Title: Ras-related protein RABH1b (LOC100283901) in Zea mays

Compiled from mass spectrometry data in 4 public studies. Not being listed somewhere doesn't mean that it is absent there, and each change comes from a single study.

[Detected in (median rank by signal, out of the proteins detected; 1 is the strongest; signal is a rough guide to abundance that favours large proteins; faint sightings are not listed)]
- root (Zea mays with Herbaspirillum seropedicae) [rank 430 of 1000 (1 study)]
- root [rank 450 of 1000 (3 studies, 250 to 540)]
- leaf [rank 890 of 1500 (1 study)]

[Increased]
- PEG osmotic stress vs control in tolerant line — leaves of popcorn maize seedlings of the osmotic-tolerant inbred line 1824-2 — 1.7-fold (n=3)